Rattus norvegicus LOC120103152, Cytochrome c oxidase subunit 6B1

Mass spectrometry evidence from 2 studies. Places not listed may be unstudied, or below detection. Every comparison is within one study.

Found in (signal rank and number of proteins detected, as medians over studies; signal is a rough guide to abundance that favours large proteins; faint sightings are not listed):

• kidney tubules  rank 27 of 5900 (1 study)
• glomerulus  rank 33 of 6200 (1 study)
• tibialis anterior muscle  rank 380 of 640 (1 study)

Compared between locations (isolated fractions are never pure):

• Rattus norvegicus; tubules vs glomeruli, after ex vivo perifusion: 2.2x higher (n=3)